# Mus musculus Mitochondrial-processing peptidase subunit alpha (Pmpca) [Q9DC61] (entries 1 to 201 of 402)

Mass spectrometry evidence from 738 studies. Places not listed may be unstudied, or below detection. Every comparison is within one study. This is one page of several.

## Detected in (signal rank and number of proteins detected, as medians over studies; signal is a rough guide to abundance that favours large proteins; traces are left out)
KP-1 cells: rank 220 of 3600 (1 study)
colon epithelium (Mus musculus with Citrobacter rodentium): rank 340 of 6300 (1 study)
N9 microglia: rank 430 of 6300 (1 study)
NSC-34 cells: rank 460 of 6300 (1 study)
KPK cells: rank 350 of 3700 (1 study)
Y1 cells: rank 390 of 3400 (1 study)
left ventricle: rank 560 of 4600 (7 studies, 230 to 910)
kidney medullary cells: rank 540 of 4200 (1 study)
B16-F10 cells: rank 740 of 7400 (1 study)
left atrium: rank 620 of 5300 (2 studies)
hepatoma cells: rank 810 of 8600 (1 study)
right atrium: rank 650 of 5500 (2 studies, 630 to 660)
mIMCD-3 cells: rank 620 of 5100 (2 studies, 500 to 740)
right ventricle: rank 610 of 4800 (4 studies, 460 to 920)
diaphragm: rank 700 of 6100 (1 study)
cardiomyocytes: rank 390 of 1800 (3 studies, 340 to 480)
activated CD4+ T cells: rank 630 of 4600 (2 studies, 500 to 760)
heart infarct border zone: rank 520 of 2900 (1 study)
cortical astrocytes: rank 780 of 6500 (1 study)
plantaris muscle: rank 170 of 300 (1 study)
LM3 cells: rank 790 of 5800 (1 study)
heart left ventricle: rank 530 of 2500 (8 studies, middle half 480 to 580)
BV-2 cells: rank 880 of 6100 (4 studies, 290 to 1800)
mixed forebrain culture: rank 650 of 3300 (1 study)
B16 cells: rank 840 of 5600 (1 study)
primary neurons: rank 1100 of 9200 (1 study)
skeletal muscle fibers: rank 490 of 1800 (1 study)
hepatocytes: rank 810 of 4900 (4 studies, 530 to 1300)
small cell lung cancer cells: rank 870 of 5700 (1 study)
sperm: rank 770 of 4200 (3 studies, 650 to 870)
heart: rank 700 of 3400 (35 studies, middle half 640 to 850)
lung fibroblasts: rank 1000 of 7100 (1 study)
LLC cells: rank 900 of 5500 (1 study)
round spermatids: rank 960 of 6100 (2 studies, 910 to 1000)
MH22a cells: rank 990 of 6300 (1 study)
pancreatic cancer organoids: rank 900 of 5100 (1 study)
colon epithelial cells: rank 870 of 4700 (5 studies, 740 to 1500)
alveolar type 2 cells: rank 790 of 3700 (1 study)
EpH4 cells: rank 550 of 1800 (1 study)
T cells: rank 1000 of 6100 (3 studies, 910 to 2200)
activated splenocytes: rank 940 of 5000 (1 study)
fibroblasts: rank 1100 of 6400 (2 studies, 1000 to 1100)
testis: rank 950 of 5200 (9 studies, middle half 820 to 1300)
neural stem cells: rank 790 of 3600 (4 studies, 700 to 1700)
pancreatic epithelial cells: rank 970 of 5400 (1 study)
kidney tubules: rank 1000 of 6100 (2 studies, 990 to 1100)
brown adipose tissue: rank 830 of 3800 (12 studies, middle half 730 to 880)
spermatogonia: rank 1000 of 5900 (2 studies, 870 to 1200)
subcutaneous adipose tissue: rank 1100 of 6200 (2 studies, 560 to 1600)
kidney: rank 980 of 5100 (27 studies, middle half 890 to 1300)
lymph node T cells: rank 1200 of 7000 (1 study)
Th17 cells: rank 940 of 4600 (2 studies, 520 to 1400)
Hoxb8 progenitor cells: rank 960 of 4800 (1 study)
thymus: rank 1200 of 7800 (3 studies, 1100 to 1600)
mini-oocytes: rank 1100 of 6000 (1 study)
midbrain: rank 1000 of 5100 (1 study)
IMG microglial cells: rank 1200 of 7700 (2 studies, 1100 to 1400)
gonadal adipose tissue: rank 1100 of 6400 (1 study)
Neuro-2a cells: rank 1000 of 5200 (4 studies, 780 to 1200)
cardiac outflow tract: rank 1100 of 6200 (1 study)
pancreatic cancer cells: rank 1200 of 7100 (1 study)
ML-1 cells: rank 1200 of 7000 (1 study)
gastric epithelial cells: rank 1000 of 4400 (1 study)
primary myoblasts: rank 1100 of 5000 (2 studies, 930 to 1200)
rectus femoris muscle: rank 790 of 2700 (1 study)
visceral adipose tissue: rank 1200 of 6300 (2 studies, 620 to 1800)
embryonic cerebral cortex: rank 1200 of 6200 (2 studies, 560 to 1800)
Hoxb8-derived neutrophils: rank 970 of 3900 (1 study)
bEnd.3 cells: rank 1100 of 5300 (2 studies, 780 to 1500)
gastruloids: rank 1100 of 5000 (1 study)
blood progenitor cells: rank 1400 of 8300 (1 study)
Paneth cells: rank 1100 of 4600 (1 study)
gonadal white adipocytes: rank 1400 of 7600 (1 study)
granulosa cells: rank 890 of 3200 (1 study)
Th2 cells: rank 1300 of 7200 (2 studies, 1000 to 1600)
adipose tissue: rank 1300 of 6500 (1 study)
MutuDC cells: rank 1300 of 6400 (1 study)
AML cells: rank 1200 of 5600 (1 study)
soleus muscle: rank 1000 of 4200 (7 studies, 710 to 1600)
blastocyst: rank 1000 of 4300 (4 studies, 650 to 1300)
orthotopic ovarian tumor: rank 490 of 930 (1 study)
subcutaneous white adipose tissue: rank 1300 of 6100 (3 studies, 1200 to 1700)
muscle: rank 950 of 3500 (2 studies, 750 to 1100)
immortalized bone marrow-derived macrophages: rank 1100 of 4800 (4 studies, 930 to 2100)
lens: rank 890 of 3100 (2 studies, 810 to 980)
immortalized macrophages: rank 940 of 3400 (2 studies, 910 to 980)
Purkinje cells: rank 840 of 2600 (1 study)
colon (Mus musculus with Citrobacter rodentium): rank 1100 of 4700 (1 study)
reprogrammed hepatocytes: rank 1000 of 3800 (1 study)
liver: rank 1100 of 4800 (88 studies, middle half 910 to 1300)
neuroblastoma tumor: rank 1500 of 8200 (2 studies, 820 to 2200)
cultured hippocampal neurons: rank 1100 of 4400 (1 study)
somites: rank 1500 of 7500 (1 study)
3T3-L1 adipocytes: rank 920 of 3000 (1 study)
bone marrow: rank 1300 of 6200 (3 studies, 1100 to 2200)
epididymal white adipose tissue: rank 1200 of 4800 (5 studies, 890 to 1500)
spermatocytes: rank 1400 of 7000 (1 study)
CGR8 cells: rank 1300 of 6000 (1 study)
Paneth cells (Mus musculus with Salmonella enterica): rank 1200 of 4600 (1 study)
retinal progenitor cells: rank 1200 of 4700 (1 study)
spinal cord neural stem cells: rank 1300 of 5400 (1 study)
J774A.1 cells: rank 1400 of 5900 (1 study)
preosteoclasts: rank 1300 of 5600 (1 study)
cortical cultures (Mus musculus with Human alphaherpesvirus 1): rank 1100 of 4100 (1 study)
hematopoietic progenitor cells: rank 1400 of 6600 (1 study)
cortical cultures: rank 1200 of 4200 (1 study)
ovary: rank 1500 of 6900 (2 studies, 1400 to 1600)
hippocampal neurons: rank 1600 of 7300 (2 studies, 1500 to 1600)
Ba/F3 cells: rank 1300 of 4900 (3 studies, 1200 to 1400)
anterior presomitic mesoderm: rank 1600 of 7500 (1 study)
macrophages: rank 1400 of 5500 (2 studies, 1100 to 1700)
tibialis anterior muscle: rank 830 of 2000 (3 studies, 690 to 980)
activated B cells: rank 1700 of 7800 (2 studies, 1300 to 2000)
intestinal organoids: rank 1300 of 4600 (3 studies, 990 to 1400)
iKras PDAC cells: rank 1400 of 5100 (1 study)
cytotoxic T cells: rank 1500 of 6600 (5 studies, 1400 to 1700)
large intestine: rank 1600 of 7300 (1 study)
cardiac endothelial cells: rank 880 of 2100 (1 study)
B cells: rank 1500 of 6000 (3 studies, 1300 to 2000)
MPC3 cells: rank 970 of 2500 (1 study)
MEF cells: rank 1400 of 5100 (1 study)
osteoclasts: rank 1100 of 3400 (1 study)
C2C12 cells: rank 1500 of 6100 (2 studies, 1200 to 1800)
posterior presomitic mesoderm: rank 1700 of 7400 (1 study)
glomeruli: rank 1900 of 9700 (1 study)
small intestine epithelium: rank 1300 of 4200 (2 studies, 1000 to 1500)
astrocytes: rank 1600 of 6800 (2 studies, 1500 to 1700)
muscle satellite cells: rank 1000 of 2700 (1 study)
embryonic stem cells: rank 1400 of 5000 (25 studies, middle half 950 to 1800)
spleen B cells: rank 1500 of 5900 (2 studies, 1400 to 1700)
skeletal muscle: rank 1100 of 3300 (15 studies, middle half 1000 to 1500)
RAW264.7 cells: rank 1400 of 4900 (5 studies, 680 to 1800)
naive CD4+ T cells: rank 1200 of 3800 (3 studies, 830 to 1600)
thalamus: rank 1900 of 8800 (1 study)
intestinal epithelial cells: rank 1700 of 7300 (1 study)
gastrocnemius muscle: rank 1100 of 3100 (6 studies, 910 to 1500)
pancreatic islets: rank 1700 of 7200 (4 studies, 1200 to 2000)
CD8+ T cells: rank 1700 of 6500 (14 studies, middle half 1300 to 2100)
lung tumor: rank 1500 of 5000 (2 studies, 1200 to 1700)
lymph node fibroblastic reticular cells: rank 1100 of 2800 (1 study)
C2C12 myotubes: rank 1300 of 3700 (4 studies, 750 to 1500)
lung adenocarcinoma cells: rank 1500 of 5500 (1 study)
prefrontal cortex: rank 1600 of 5600 (4 studies, 1100 to 2100)
NIH-3T3 cells: rank 1400 of 4600 (8 studies, middle half 1000 to 1600)
brain endothelial cells: rank 1400 of 4300 (5 studies, 780 to 2100)
embryonic fibroblasts: rank 1500 of 5000 (25 studies, middle half 1200 to 1700)
forebrain: rank 1800 of 7600 (1 study)
cerebral microvessels: rank 1000 of 2300 (1 study)
cancer-associated fibroblasts: rank 1600 of 5500 (1 study)
bone marrow-derived macrophages: rank 1500 of 5100 (11 studies, middle half 1100 to 1900)
kidney cortex: rank 880 of 1700 (1 study)
CD4+ T cells: rank 1800 of 6600 (8 studies, middle half 1500 to 2000)
Hoxb8-derived macrophages: rank 1600 of 5100 (2 studies, 1300 to 1900)
cortical neurons (Mus musculus with West Nile virus): rank 1500 of 4800 (1 study)
GT1-7 cells: rank 1300 of 3700 (1 study)
head: rank 1700 of 5800 (1 study)
splenic red pulp macrophages: rank 1800 of 6400 (1 study)
pericytes: rank 1600 of 5000 (1 study)
bone marrow pro/pre-B cells: rank 1500 of 4200 (1 study)
dentate gyrus: rank 1500 of 4700 (1 study)
primary hepatocytes: rank 1600 of 4900 (2 studies, 1200 to 1900)
dorsal root ganglion macrophages: rank 970 of 1900 (1 study)
pancreas: rank 2000 of 7400 (2 studies, 1800 to 2100)
bone marrow-derived dendritic cells (Mus musculus with Murine coronavirus): rank 1100 of 2600 (1 study)
spinal cord macrophages: rank 2100 of 8400 (1 study)
CLU177 cells: rank 1500 of 4100 (1 study)
glomerulus: rank 1700 of 5100 (4 studies, 1600 to 2700)
tenocytes: rank 1800 of 6200 (1 study)
MIN6 cells: rank 1700 of 5600 (2 studies, 1000 to 2400)
circle of Willis: rank 1500 of 4000 (1 study)
podocytes: rank 1700 of 5500 (2 studies, 1500 to 1900)
small intestine: rank 1800 of 6000 (2 studies, 1600 to 2000)
cortex: rank 1700 of 5400 (2 studies, 1600 to 1800)
kidney glomerulus: rank 2200 of 8800 (1 study)
forebrain excitatory neurons: rank 1600 of 4700 (1 study)
cerebral cortex: rank 1800 of 5600 (12 studies, middle half 1300 to 2100)
cortical neurons: rank 1700 of 5500 (7 studies, 1300 to 4100)
peritoneal macrophages: rank 2000 of 6800 (1 study)
embryo head: rank 2000 of 7400 (1 study)
striatum: rank 1800 of 5400 (8 studies, middle half 1100 to 2300)
spleen: rank 1900 of 6300 (12 studies, middle half 1600 to 2000)
spinal cord stem cell cultures: rank 1700 of 4900 (1 study)
quadriceps muscle: rank 1300 of 3100 (3 studies, 950 to 1400)
peritoneal mast cells: rank 1700 of 4700 (1 study)
submandibular gland: rank 1500 of 3900 (1 study)
NCU10K cells: rank 1500 of 3600 (1 study)
thoracic aorta: rank 2200 of 7900 (1 study)
brain: rank 1800 of 5400 (39 studies, middle half 1500 to 2100)
dorsal root ganglion: rank 2200 of 7900 (3 studies, 1100 to 2600)
bone marrow inflammatory monocytes: rank 2000 of 6700 (1 study)
jejunum: rank 1800 of 5400 (3 studies, 1600 to 2700)
lung tumor-derived cells: rank 1100 of 1800 (1 study)
colon absorptive progenitor cells: rank 1000 of 1600 (1 study)
spleen T cells: rank 1500 of 3300 (1 study)
morula: rank 1700 of 4300 (2 studies, 1400 to 1900)
CT26 cells: rank 1200 of 2100 (1 study)
hypothalamus: rank 2000 of 6300 (5 studies, 1600 to 2800)
sublingual gland: rank 1600 of 3900 (1 study)
colon enterocytes: rank 990 of 1500 (1 study)
BMA3.1A7 cells: rank 1900 of 5500 (1 study)
cecum: rank 1700 of 4200 (1 study)